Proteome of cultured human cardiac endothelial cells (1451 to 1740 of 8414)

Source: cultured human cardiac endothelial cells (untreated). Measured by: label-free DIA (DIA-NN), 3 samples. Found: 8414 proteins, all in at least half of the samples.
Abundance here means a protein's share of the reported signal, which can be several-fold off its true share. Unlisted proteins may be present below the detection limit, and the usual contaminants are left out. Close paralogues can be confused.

* ENAH	89 ppm
* PFDN5	89 ppm
* NOP56	89 ppm
* SRP19	89 ppm
* TWF2	89 ppm
* PGP	88 ppm
* PLCG1	88 ppm
* DNPEP	88 ppm
* ZNF706	88 ppm
* NFS1	88 ppm
* IPO4	88 ppm
* GRB2	88 ppm
* PVR	88 ppm
* SUGT1	88 ppm
* NRP2	88 ppm
* APLP2	88 ppm
* NCSTN	88 ppm
* SNX6	88 ppm
* VPS41	87 ppm
* ITGA3	87 ppm
* FBN2	87 ppm
* DNAJA2	87 ppm
* SMU1	87 ppm
* GFPT1	87 ppm
* TRMT61A	87 ppm
* CCDC47	87 ppm
* SULT1A1	87 ppm
* UBXN1	87 ppm
* RAD21	87 ppm
* ERO1A	86 ppm
* UBE2E1/UBE2E3/UBE2E2	86 ppm
* USP25	86 ppm
* CBX1	86 ppm
* GMDS	86 ppm
* RRAS	86 ppm
* LOXL2	86 ppm
* SEC16A	86 ppm
* GFM1	86 ppm
* ADK	86 ppm
* CTPS1	86 ppm
* VKORC1L1	86 ppm
* ARNT	86 ppm
* HYI	86 ppm
* ZMPSTE24	86 ppm
* MAGT1	85 ppm
* ERLIN2	85 ppm
* PAPSS1	85 ppm
* DERL1	85 ppm
* IGFBP7	85 ppm
* FHL3	85 ppm
* FHL1	85 ppm
* IST1	85 ppm
* PDCD4	85 ppm
* TINAGL1	85 ppm
* MAVS	85 ppm
* MYO1D	85 ppm
* PNN	85 ppm
* CYB5R1	84 ppm
* PTPN1	84 ppm
* SNX2	84 ppm
* RPA2	84 ppm
* NPC1	84 ppm
* PPP1R12A	84 ppm
* RABIF	84 ppm
* NDUFAB1	84 ppm
* MT-CO1	84 ppm
* LIMS3/LIMS4	84 ppm
* DDAH1	84 ppm
* IDH3A	84 ppm
* PREPL	83 ppm
* MRPL17	83 ppm
* PRPS2/PRPS1	83 ppm
* NUP214	83 ppm
* KRT19	83 ppm
* NDUFB2	83 ppm
* ACAD9	83 ppm
* GMFB	83 ppm
* ATAD3B/ATAD3A	83 ppm
* MOB4	83 ppm
* DTYMK	83 ppm
* SPNS1	83 ppm
* EIF3J	83 ppm
* APEH	83 ppm
* ADIRF	83 ppm
* FCGRT	83 ppm
* HMGA2	83 ppm
* GSPT1/GSPT2	82 ppm
* RBM8A	82 ppm
* PDK3	82 ppm
* DNAJC8	82 ppm
* BLVRB	82 ppm
* ZNF185	82 ppm
* PTBP2	82 ppm
* VPS4A	82 ppm
* GAR1	82 ppm
* PLS1	82 ppm
* CYRIB	82 ppm
* EIF3I	82 ppm
* INF2	82 ppm
* AIDA	81 ppm
* PABPN1	81 ppm
* THYN1	81 ppm
* LSM8	81 ppm
* HTRA2	81 ppm
* CARHSP1	81 ppm
* RAB3D	81 ppm
* SF3B6	81 ppm
* MRPL45	81 ppm
* NUP205	81 ppm
* PSME4	81 ppm
* SH3BP4	81 ppm
* OCIAD2	81 ppm
* UAP1L1	81 ppm
* AVL9	81 ppm
* TIPRL	81 ppm
* SUN2	81 ppm
* QDPR	81 ppm
* ABHD14B	81 ppm
* NDUFV1	81 ppm
* DAB2	81 ppm
* POR	80 ppm
* MYO6	80 ppm
* LBR	80 ppm
* PIR	80 ppm
* SEC23IP	80 ppm
* NAGLU	80 ppm
* ADAR	80 ppm
* OCIAD1	80 ppm
* H1-10	80 ppm
* HIBCH	80 ppm
* SNCG	80 ppm
* TSN	80 ppm
* NDUFB9	79 ppm
* STAU1	79 ppm
* HDAC1	79 ppm
* SUCLG2	79 ppm
* SF3A2	79 ppm
* G3BP2	79 ppm
* PQBP1	79 ppm
* SRSF2	79 ppm
* ASPH	79 ppm
* TOR3A	79 ppm
* ADGRL4	79 ppm
* NDUFB3	79 ppm
* SPCS2	79 ppm
* SERPINB1	79 ppm
* DKC1	79 ppm
* MCFD2	79 ppm
* NDUFA2	79 ppm
* CAMK2D	79 ppm
* TPP2	79 ppm
* NDRG3	79 ppm
* UGDH	78 ppm
* HMGB2	78 ppm
* TP53BP1	78 ppm
* SPTLC1	78 ppm
* C11orf68	78 ppm
* EPB41L3	78 ppm
* PALM	78 ppm
* PAIP1	78 ppm
* PITPNB	78 ppm
* EXOC7	78 ppm
* DDX19A/DDX19B	78 ppm
* RELA	78 ppm
* SPR	78 ppm
* CAT	78 ppm
* PXN	78 ppm
* GATD1	77 ppm
* PTTG1IP	77 ppm
* SDHA	77 ppm
* ASAH1	77 ppm
* LANCL1	77 ppm
* TM9SF2	77 ppm
* CMAS	77 ppm
* ARPP19	77 ppm
* ERAP2	77 ppm
* RAB35	77 ppm
* MOB1B/MOB1A	77 ppm
* GALNT2	77 ppm
* UBFD1	77 ppm
* ATXN2L	76 ppm
* SNX1	76 ppm
* SERPINB2	76 ppm
* SP100	76 ppm
* NOVA1/NOVA2	76 ppm
* ANKFY1	76 ppm
* GNL1	76 ppm
* DEK	76 ppm
* SUPT16H	76 ppm
* AGRN	76 ppm
* NTN4	76 ppm
* TAPBP	76 ppm
* RAD23A	76 ppm
* MYO1B	76 ppm
* FNDC3B	76 ppm
* HERC4	75 ppm
* RIC8A	75 ppm
* VPS4B	75 ppm
* RAB15	75 ppm
* JAM3	75 ppm
* PTRHD1	75 ppm
* BTF3	75 ppm
* NUDT4	75 ppm
* NUBP1	75 ppm
* NAT10	75 ppm
* CTNNBL1	75 ppm
* GIMAP8	75 ppm
* RBX1	75 ppm
* TFAM	75 ppm
* PPIL1	75 ppm
* NDUFC2	75 ppm
* DLAT	75 ppm
* GGCT	75 ppm
* GYS1	75 ppm
* HDAC2	75 ppm
* ENSA	75 ppm
* AGPS	75 ppm
* GNAI3	75 ppm
* DDX6	75 ppm
* CAB39	75 ppm
* SF3A1	75 ppm
* PTK2	74 ppm
* CHCHD3	74 ppm
* PCYT1A	74 ppm
* EXOC2	74 ppm
* ACAA1	74 ppm
* ACP2	74 ppm
* SLC1A5	74 ppm
* TMED7	74 ppm
* MLEC	74 ppm
* NID1	74 ppm
* VAPB	74 ppm
* SAFB	74 ppm
* MTHFD1L	74 ppm
* EIF2B3	74 ppm
* MRPL15	74 ppm
* PIN1	74 ppm
* DRG1	74 ppm
* TPM2	74 ppm
* CASP7	73 ppm
* CSNK1A1	73 ppm
* UBLCP1	73 ppm
* AP3B1	73 ppm
* HCFC1	73 ppm
* CPNE3	73 ppm
* GOLGB1	73 ppm
* TRIP10	73 ppm
* TBCB	73 ppm
* KIF1B	73 ppm
* CPT2	73 ppm
* GPS1	73 ppm
* AKT1	73 ppm
* TP53I11	73 ppm
* SLC44A2	73 ppm
* PELP1	73 ppm
* MTA2	73 ppm
* ADAMTS1	72 ppm
* ARF5	72 ppm
* PYCARD	72 ppm
* GALNS	72 ppm
* ANO10	72 ppm
* ALDH4A1	72 ppm
* MRPL22	72 ppm
* NUP50	72 ppm
* AGK	72 ppm
* PTPN11	72 ppm
* AP3M1	72 ppm
* DNPH1	72 ppm
* SHANK3	72 ppm
* NCEH1	72 ppm
* OVCA2	72 ppm
* NCLN	72 ppm
* ENDOD1	71 ppm
* TRMT112	71 ppm
* DUSP3	71 ppm
* PFKM	71 ppm
* RRAGC	71 ppm
* STARD3NL	71 ppm
* CD47	71 ppm
* AFG2B	71 ppm
* SYNPO	71 ppm
* EBP	71 ppm
* MRPS34	71 ppm
* CLN5	71 ppm
* TOMM70	71 ppm
* CYB5A	71 ppm
* PFDN4	71 ppm
* SORBS3	71 ppm
* ACBD3	71 ppm
* UBE2H	71 ppm